Title: DSG2 (Desmoglein-2), Homo sapiens [Q14126] (entries 1 to 269 of 808)

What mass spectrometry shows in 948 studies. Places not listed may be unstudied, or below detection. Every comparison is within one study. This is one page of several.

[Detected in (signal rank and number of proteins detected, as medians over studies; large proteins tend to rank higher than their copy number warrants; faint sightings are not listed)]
• BeWo b30 cells; rank 100 of 4000 (1 study)
• GP2d cells; rank 150 of 6200 (1 study)
• urothelial tumor cells; rank 130 of 3700 (1 study)
• colon goblet cells; rank 180 of 6800 (1 study)
• urothelial tumoroids; rank 180 of 3800 (1 study)
• KYSE-270 cells; rank 280 of 8300 (1 study)
• VM-Cub-1 cells; rank 160 of 2400 (1 study)
• amnion; rank 160 of 2100 (1 study)
• pancreatic cancer cell lines; rank 210 of 3500 (1 study)
• enteroids; rank 300 of 6300 (1 study)
• LS1034 cells; rank 350 of 7900 (1 study)
• intestinal organoid monolayers (Homo sapiens with microbial community); rank 320 of 6300 (1 study)
• Calu-3 cells (Homo sapiens with Severe acute respiratory syndrome coronavirus 2); rank 380 of 7400 (4 studies, 280 to 780)
• LM3 cells; rank 340 of 5300 (1 study)
• intestinal epithelial cell monolayers; rank 350 of 5500 (1 study)
• transplanted colon organoids; rank 330 of 4700 (1 study)
• AsPC-1 cells; rank 300 of 4000 (3 studies, 300 to 540)
• NCI-H1568 cells; rank 420 of 7200 (1 study)
• hESC-derived organoids; rank 420 of 7200 (1 study)
• KM12 cells; rank 370 of 5500 (2 studies, 180 to 570)
• HCC827 cells; rank 340 of 4500 (2 studies, 310 to 360)
• tumor; rank 400 of 6200 (1 study)
• placenta barrier model; rank 420 of 7000 (1 study)
• ABC-1 cells; rank 320 of 3300 (1 study)
• Calu-3 cells; rank 500 of 7400 (2 studies, 260 to 750)
• HPAF-II cells; rank 370 of 3800 (2 studies, 330 to 400)
• maternal-fetal contact region; rank 210 of 1200 (1 study)
• H441 cells; rank 530 of 7600 (3 studies, 280 to 730)
• Huh7 xenograft tumor (Homo sapiens with Mus musculus); rank 410 of 4400 (1 study)
• SU.86.86 cells; rank 580 of 7900 (1 study)
• A549-hACE2 cells; rank 540 of 6700 (1 study)
• colorectal adenoma; rank 480 of 5200 (2 studies, 380 to 580)
• N/TERT-1 keratinocytes; rank 570 of 6900 (1 study)
• embryo; rank 240 of 1200 (1 study)
• A549-hACE2 cells (Homo sapiens with Severe acute respiratory syndrome coronavirus 2); rank 560 of 6700 (1 study)
• gastric cancer cell lines; rank 600 of 7500 (1 study)
• colorectal cancer organoids; rank 560 of 6200 (3 studies, 440 to 1100)
• prostate cancer cells; rank 600 of 7100 (3 studies, 260 to 1800)
• chorionic villi; rank 280 of 1500 (1 study)
• meningioma; rank 240 of 1100 (1 study)
• PEO1 cells; rank 570 of 6300 (1 study)
• KM12L4a cells; rank 540 of 5600 (1 study)
• pancreatic tumor epithelium; rank 410 of 3200 (1 study)
• colon organoids; rank 430 of 3300 (3 studies, 260 to 570)
• SCC-25 cells; rank 430 of 3300 (1 study)
• Panc 10.05 cells; rank 570 of 5500 (1 study)
• A549 cells (Homo sapiens with Simian adenovirus Y25 with Severe acute respiratory syndrome coronavirus 2); rank 610 of 6400 (1 study)
• LS180 cells; rank 820 of 11000 (1 study)
• endometrial organoids; rank 260 of 1100 (1 study)
• colon mucosa; rank 480 of 3700 (4 studies, 300 to 980)
• HBLAK cells; rank 390 of 2400 (1 study)
• embryonic stem cells; rank 670 of 7100 (6 studies, 210 to 1500)
• OVCAR-3 cells; rank 700 of 7300 (3 studies, 600 to 2200)
• EBC-1 cells; rank 580 of 5000 (2 studies, 560 to 610)
• NCM460 cells; rank 310 of 1300 (1 study)
• pancreatic ductal adenocarcinoma cells; rank 320 of 1400 (1 study)
• JHOC-5 cells; rank 700 of 6900 (2 studies, 380 to 1000)
• craniopharyngioma; rank 520 of 3600 (1 study)
• A549 cells (Homo sapiens with Influenza A virus); rank 730 of 7100 (4 studies, 360 to 1300)
• SiHa cells (Homo sapiens with Human papillomavirus type 16); rank 550 of 3900 (1 study)
• amniotic fluid cells; rank 370 of 1800 (3 studies, 260 to 1600)
• ileum; rank 520 of 3500 (1 study)
• A549-ACE2 cells; rank 660 of 5700 (3 studies, 410 to 750)
• proximal tubular epithelial cells; rank 700 of 6400 (1 study)
• follicular fluid; rank 280 of 980 (1 study)
• HCT-15 cells; rank 680 of 5900 (2 studies, 540 to 830)
• RT-112 cells; rank 460 of 2600 (1 study)
• heart left ventricle; rank 510 of 3100 (5 studies, 470 to 1000)
• bronchial epithelial cells (Homo sapiens with Severe acute respiratory syndrome coronavirus 2); rank 670 of 5400 (1 study)
• stem cell-derived islets; rank 630 of 4700 (1 study)
• A549-ACE2 cells (Homo sapiens with Severe acute respiratory syndrome coronavirus 2); rank 700 of 5700 (3 studies, 580 to 700)
• SCaBER cells; rank 680 of 5400 (1 study)
• SKOV3-IP1 cells; rank 740 of 6300 (1 study)
• MKN45 cells; rank 460 of 2400 (1 study)
• cultured breast cell line; rank 780 of 6900 (1 study)
• A549-ACE2 cells (Homo sapiens with Severe acute respiratory syndrome-related coronavirus); rank 710 of 5700 (1 study)
• EGI-1 cells; rank 730 of 5800 (1 study)
• trophoblast stem cells; rank 690 of 5200 (2 studies, 110 to 1300)
• SNU-C5 cells (Homo sapiens with Escherichia coli); rank 920 of 9100 (1 study)
• SW1990 cells; rank 800 of 7000 (1 study)
• naive pluripotent stem cells; rank 630 of 4300 (1 study)
• DLD-1 cells; rank 600 of 3800 (9 studies, middle half 460 to 970)
• jejunal enteroids; rank 800 of 6700 (1 study)
• induced pluripotent stem cells; rank 830 of 7200 (19 studies, middle half 720 to 1200)
• myocardium; rank 520 of 2800 (1 study)
• MCF10A cells; rank 570 of 3400 (11 studies, middle half 550 to 1200)
• SW48 cells; rank 570 of 3400 (1 study)
• HCT116 cells; rank 710 of 5100 (34 studies, middle half 530 to 780)
• SNU-C5 cells; rank 890 of 8000 (1 study)
• choroid plexus organoids; rank 790 of 6300 (1 study)
• SW1710 cells; rank 500 of 2500 (1 study)
• H1975 cells; rank 550 of 3000 (1 study)
• metastatic pancreatic ductal adenocarcinoma tumor; rank 840 of 7000 (1 study)
• HCCLM3 cells; rank 770 of 5800 (1 study)
• LS174T cells; rank 700 of 4700 (2 studies, 360 to 1000)
• Caco-2 cells (Homo sapiens with Severe acute respiratory syndrome coronavirus 2); rank 720 of 5100 (4 studies, 590 to 1200)
• left ventricle; rank 720 of 5000 (5 studies, 560 to 1000)
• keratinocytes; rank 670 of 4300 (3 studies, 150 to 1000)
• 293T cells (Homo sapiens with Severe acute respiratory syndrome coronavirus 2); rank 900 of 7600 (1 study)
• skin tumor; rank 850 of 6500 (1 study)
• CFPAC-1 cells; rank 490 of 2200 (2 studies, 450 to 540)
• Capan-2 cells; rank 520 of 2400 (3 studies, 490 to 560)
• DU145 cells; rank 840 of 6200 (2 studies, 740 to 950)
• ileal surface epithelium; rank 350 of 1100 (1 study)
• organotypic epidermis; rank 880 of 6700 (1 study)
• Hep3B2.1-7 cells; rank 880 of 6600 (1 study)
• liver metastasis; rank 920 of 7000 (1 study)
• pancreatic duct-like organoids; rank 780 of 5200 (2 studies, 700 to 870)
• small intestine epithelium; rank 320 of 890 (1 study)
• epidermal keratinocytes; rank 650 of 3400 (2 studies, 230 to 1100)
• renal proximal tubular epithelial cells (Homo sapiens with BK polyomavirus); rank 980 of 7500 (1 study)
• RERF-LC-KJ cells; rank 650 of 3300 (1 study)
• ovarian carcinoma; rank 760 of 4400 (1 study)
• colon; rank 750 of 4300 (8 studies, middle half 570 to 910)
• ARPE-19 cells; rank 930 of 6600 (2 studies, 370 to 1500)
• renal proximal tubular epithelial cells; rank 1000 of 7500 (1 study)
• trophectoderm-like cells; rank 1100 of 8600 (1 study)
• A549 cells (Homo sapiens with Human adenovirus C serotype 5); rank 860 of 5600 (1 study)
• trophectoderm stem cells; rank 640 of 3000 (1 study)
• left atrial appendage; rank 550 of 2200 (1 study)
• LNCaP AI cells; rank 960 of 6700 (1 study)
• NCI-H660 cells; rank 1100 of 9500 (1 study)
• Caco-2 cells; rank 920 of 6000 (4 studies, 730 to 1200)
• urothelial cells; rank 1000 of 7500 (1 study)
• CuFi-5 cells; rank 720 of 3700 (1 study)
• NCI-H838 cells; rank 680 of 3100 (1 study)
• A1847 cells; rank 810 of 4400 (1 study)
• bronchial epithelial cells (Homo sapiens with Severe acute respiratory syndrome-related coronavirus); rank 900 of 5400 (1 study)
• HaCaT cells (Homo sapiens with Human alphaherpesvirus 1); rank 930 of 5800 (1 study)
• urine; rank 560 of 2000 (7 studies, 450 to 1500)
• A549 cells (Homo sapiens with Severe acute respiratory syndrome coronavirus 2); rank 810 of 4100 (4 studies, 580 to 1100)
• prostate tumor orthograft (Homo sapiens with Mus musculus); rank 690 of 3000 (1 study)
• patient-derived tumoroids; rank 1100 of 6600 (1 study)
• iPSC-derived cardioids; rank 880 of 4600 (1 study)
• iPSC-derived myoblasts; rank 980 of 5700 (1 study)
• PL45 cells; rank 650 of 2500 (1 study)
• ovarian tumor; rank 1100 of 7300 (3 studies, 830 to 1500)
• HBEC3-KT cells; rank 890 of 4600 (1 study)
• intestine; rank 640 of 2400 (2 studies, 540 to 740)
• urothelial cells (Homo sapiens with BK polyomavirus); rank 1100 of 7500 (1 study)
• MFM223 and MDA-MB-231 cells; rank 1100 of 6900 (1 study)
• breast cell lines; rank 640 of 2300 (1 study)
• colorectal tumor; rank 850 of 4000 (5 studies, 490 to 1400)
• HFE145 cells; rank 650 of 2400 (1 study)
• MKN cells; rank 630 of 2200 (1 study)
• HPAC cells; rank 650 of 2400 (3 studies, 520 to 790)
• iPSC-derived cardiac cells; rank 1100 of 6800 (1 study)
• HSC-6 cells; rank 770 of 3200 (1 study)
• Flp-In T-REx 293 cells; rank 1200 of 8300 (1 study)
• ChiPS4 cells; rank 850 of 3900 (1 study)
• A431 cells; rank 1100 of 6200 (4 studies, 510 to 2300)
• Expi293F cells; rank 800 of 3400 (1 study)
• A549 cells; rank 1100 of 6300 (27 studies, middle half 830 to 1400)
• H460 cells; rank 750 of 3000 (1 study)
• blood plasma; rank 380 of 750 (8 studies, middle half 330 to 430)
• interventricular septum; rank 1000 of 5400 (1 study)
• right atrial appendage; rank 870 of 3900 (1 study)
• placental villi; rank 790 of 3200 (1 study)
• HT-29 cells; rank 1200 of 7500 (5 studies, 330 to 2100)
• left ventricle myocardium; rank 760 of 2800 (1 study)
• placental villi (Homo sapiens with Zika virus); rank 810 of 3200 (1 study)
• OKF6/TERT1 cells; rank 920 of 4100 (1 study)
• HEK293 Flp-In cells; rank 1300 of 8400 (1 study)
• hTERT RPE-1 cells; rank 1200 of 7100 (3 studies, 1100 to 1300)
• pancreatic neuroendocrine neoplasm; rank 1200 of 7000 (1 study)
• LNCaP cells; rank 1000 of 5000 (8 studies, middle half 720 to 1700)
• heart; rank 760 of 2800 (5 studies, 760 to 940)
• MCF7 and T47D cells; rank 1200 of 7400 (1 study)
• BT-20 cells; rank 1300 of 8100 (1 study)
• OE33 cells; rank 1100 of 5500 (1 study)
• bronchial epithelial cells; rank 900 of 3700 (3 studies, 290 to 1200)
• prostate cancer organoids; rank 1200 of 7100 (1 study)
• KM12SM cells; rank 1200 of 6700 (1 study)
• HGEK-16 gingival keratinocytes; rank 830 of 3100 (1 study)
• breast; rank 1200 of 5900 (3 studies, 790 to 1200)
• air-liquid interface bronchial epithelial cultures (Homo sapiens with Rhinovirus C); rank 660 of 1900 (1 study)
• H9 embryonic stem cells; rank 1000 of 4600 (1 study)
• A549 cells (Homo sapiens with Influenza B virus); rank 1100 of 5300 (1 study)
• HEK293T cells (Homo sapiens with Human immunodeficiency virus 1); rank 430 of 800 (1 study)
• BxPC-3 cells; rank 880 of 3300 (3 studies, 320 to 890)
• luminal progenitor cells; rank 1200 of 5800 (1 study)
• intestinal organoids; rank 530 of 1200 (2 studies, 290 to 770)
• H1944 cells; rank 800 of 2700 (1 study)
• aqueous humor; rank 510 of 1100 (3 studies, 470 to 660)
• foreskin fibroblasts; rank 1500 of 9000 (1 study)
• stem cell-derived cerebral organoids; rank 1200 of 5600 (1 study)
• right atrium; rank 1100 of 5200 (2 studies, 1100 to 1200)
• pancreas; rank 1200 of 5400 (4 studies, 650 to 3600)
• bile duct; rank 1100 of 4600 (1 study)
• ACH-3P cells; rank 800 of 2600 (1 study)
• distal colon; rank 630 of 1600 (1 study)
• Huh7 cells (Homo sapiens with Severe acute respiratory syndrome coronavirus 2); rank 1200 of 5900 (2 studies, 1000 to 1400)
• ascending colon; rank 760 of 2300 (1 study)
• tear fluid and conjunctival cells; rank 530 of 1100 (1 study)
• HGEK-16 gingival keratinocytes (Homo sapiens with Aggregatibacter aphrophilus with Aggregatibacter actinomycetemcomitans); rank 920 of 3300 (1 study)
• esophagus; rank 1200 of 5800 (3 studies, 1100 to 1700)
• BPH1 cells; rank 640 of 1600 (1 study)
• cerebellum; rank 1000 of 3800 (2 studies, 880 to 1100)
• MM.1S cells; rank 1300 of 6800 (5 studies, 1000 to 3600)
• NCI-H1975 cells; rank 1200 of 5500 (2 studies, 500 to 1900)
• cardiac organoids; rank 1200 of 5200 (2 studies, 1100 to 1300)
• HGEK-16 gingival keratinocytes (Homo sapiens with Aggregatibacter aphrophilus); rank 940 of 3300 (1 study)
• astrocytes (Homo sapiens with Human immunodeficiency virus 1 with Severe acute respiratory syndrome coronavirus 2); rank 1200 of 5600 (1 study)
• 293T cells; rank 1200 of 5400 (2 studies, 890 to 1500)
• cholangiocytes; rank 1400 of 7500 (1 study)
• head and neck squamous cell carcinoma tumor; rank 1600 of 9200 (1 study)
• podocytes; rank 880 of 2900 (1 study)
• A-498 cells; rank 1200 of 5300 (2 studies)
• 22Rv1 cells; rank 1200 of 5100 (8 studies, middle half 890 to 1600)
• lung; rank 1300 of 5800 (5 studies, 720 to 3000)
• jejunal enterocytes; rank 1300 of 6200 (1 study)
• iPSC-derived cardiomyocytes; rank 1200 of 4600 (8 studies, middle half 1000 to 1300)
• proximal colon; rank 670 of 1600 (1 study)
• retinal pigment epithelium; rank 1400 of 7100 (1 study)
• T-REx-293 cells; rank 1400 of 7100 (2 studies, 810 to 2000)
• TIG-3 cells; rank 1400 of 6700 (1 study)
• cerebrospinal fluid; rank 580 of 1200 (8 studies, middle half 540 to 820)
• iPSC-derived astrocytes; rank 1400 of 6900 (2 studies, 1100 to 1800)
• Ishikawa cells; rank 1300 of 5400 (2 studies, 920 to 1600)
• HPDE cells; rank 880 of 2500 (1 study)
• pancreatic tumor; rank 1300 of 5100 (4 studies, 1200 to 1400)
• OECM-1 cells; rank 1400 of 6700 (1 study)
• T24 cells; rank 1600 of 7700 (2 studies, 1100 to 2000)
• HUVEC-CS cells; rank 1400 of 5900 (1 study)
• SW1463 cells; rank 1600 of 8600 (1 study)
• HEK293T cells; rank 1300 of 4900 (49 studies, middle half 840 to 1800)
• low-grade serous ovarian carcinoma cell lines; rank 1300 of 5500 (1 study)
• jejunal mucosa; rank 1500 of 6400 (1 study)
• astrocytes (Homo sapiens with Severe acute respiratory syndrome coronavirus 2); rank 1400 of 5600 (1 study)
• HGEK-16 gingival keratinocytes (Homo sapiens with Aggregatibacter actinomycetemcomitans); rank 1000 of 3300 (1 study)
• exocrine pancreas; rank 1400 of 5800 (2 studies, 1300 to 1500)
• iPS cells; rank 1100 of 3800 (4 studies, 1100 to 1500)
• ovarian clear cell carcinoma cells; rank 1400 of 6100 (1 study)
• HaCaT cells; rank 920 of 2500 (9 studies, middle half 770 to 1000)
• HEK293T cells (Homo sapiens with Human immunodeficiency virus 2); rank 530 of 820 (1 study)
• kidney tubular epithelial cells; rank 1800 of 9200 (1 study)
• embryoid bodies; rank 1600 of 7200 (1 study)
• lung adenocarcinoma cells; rank 1600 of 7100 (2 studies, 570 to 2600)
• mammary xenograft tumor (Homo sapiens with Mus musculus); rank 1700 of 8100 (1 study)
• QBI-293 cells; rank 1500 of 7000 (1 study)
• Huh7 cells; rank 1600 of 7200 (11 studies, middle half 1100 to 2100)
• liver spheroids; rank 1400 of 5900 (1 study)
• giant cell tumor of bone cells; rank 1600 of 7000 (1 study)
• iPSC-derived cardiomyocyte differentiation culture; rank 1200 of 4400 (1 study)
• HepAD38 cells; rank 1300 of 4400 (1 study)
• ACHN cells; rank 1100 of 3400 (1 study)
• iris; rank 990 of 2800 (1 study)
• prostate; rank 950 of 2500 (3 studies, 660 to 1700)
• nasal epithelium ALI culture; rank 1200 of 4300 (1 study)
• BT-549 cells; rank 1600 of 7000 (3 studies, 900 to 2400)
• pancreatic islets; rank 1300 of 4700 (3 studies, 790 to 2600)
• lung tumor; rank 1300 of 4700 (5 studies, 920 to 3600)
• cultured cancer cells; rank 1700 of 8300 (1 study)
• iPSC-derived endothelial cells; rank 1600 of 6700 (1 study)
• HepG2 cells; rank 1500 of 6000 (20 studies, middle half 1000 to 2300)
• A375R cells; rank 1400 of 5600 (1 study)
• H4 cells; rank 1400 of 5100 (1 study)
• RPTEC/TERT1 cells; rank 1100 of 3300 (2 studies, 940 to 1300)
• tear fluid; rank 1100 of 3100 (4 studies, 1000 to 1100)
• C3A cells; rank 1100 of 3400 (1 study)
• Caki-1 cells; rank 1100 of 3400 (1 study)
• cancer cell lines; rank 1600 of 6600 (1 study)
• skin organoid epidermis; rank 1700 of 7100 (1 study)
• NT2-D1 cells; rank 1400 of 4800 (1 study)
• duodenum; rank 680 of 1200 (1 study)
• HMC3 cells; rank 1800 of 8100 (2 studies, 1500 to 2100)
• lymph node perfusate; rank 770 of 1500 (1 study)
• LPS141 cells; rank 1600 of 6600 (1 study)
• intrahepatic cholangiocarcinoma cell lines; rank 1000 of 2700 (1 study)